== Amyloid-beta A4 precursor protein-binding family A member 1 (Apba1), Rattus norvegicus [O35430] ==

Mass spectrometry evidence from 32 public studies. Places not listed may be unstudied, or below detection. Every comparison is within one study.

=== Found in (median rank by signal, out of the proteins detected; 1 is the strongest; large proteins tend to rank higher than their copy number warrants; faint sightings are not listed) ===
- medial amygdala  rank 1500 of 4500 (1 study)
- cortical neurons  rank 1300 of 3300 (2 studies, 1200 to 1300)
- brain  rank 1400 of 3600 (4 studies, 730 to 1900)
- frontal cortex  rank 2100 of 5800 (2 studies)
- nucleus accumbens  rank 2300 of 5900 (2 studies, 1900 to 2800)
- spermatids  rank 2000 of 4200 (1 study)
- hippocampus  rank 2200 of 4400 (8 studies, middle half 1800 to 2300)
- spermatocytes  rank 2400 of 4300 (1 study)
- lateral septum  rank 2300 of 3800 (1 study)
- neocortex  rank 2100 of 3300 (1 study)
- cerebellum molecular layer  rank 2700 of 5100 (1 study)
- cerebellar white matter  rank 2600 of 4900 (1 study)
- Sertoli cells  rank 2600 of 4400 (1 study)
- neurointermediate lobe of pituitary  rank 3400 of 7000 (1 study)
- right atrium  rank 3100 of 5700 (1 study)
- spinal cord  rank 3300 of 6200 (3 studies, 1700 to 3700)
- medial prefrontal cortex  rank 2800 of 4500 (1 study)
- cerebral cortex  rank 2700 of 3900 (1 study)
- PC12 cells  rank 2700 of 3900 (1 study)
- INS-1E cells  rank 4800 of 10000 (1 study)
- testis  rank 3800 of 5600 (1 study)

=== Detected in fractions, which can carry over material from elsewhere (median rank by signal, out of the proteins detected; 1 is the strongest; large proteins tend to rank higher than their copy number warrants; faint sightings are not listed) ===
- cultured neurons, membranes  rank 600 of 2300 (1 study)

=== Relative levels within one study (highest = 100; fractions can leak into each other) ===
- fractions of INS-1E cells: cytoplasm 100, whole 35, nucleus 17, membranes 9

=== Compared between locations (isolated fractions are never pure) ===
- Rattus norvegicus INS-1E cells; cytoplasm vs total lysate: 2.2x higher (n=3)
- Rattus norvegicus INS-1E cells; membrane fraction vs total lysate: 4.3x lower (n=3)
- Rattus norvegicus INS-1E cells; nucleus vs total lysate: 2x lower (n=3)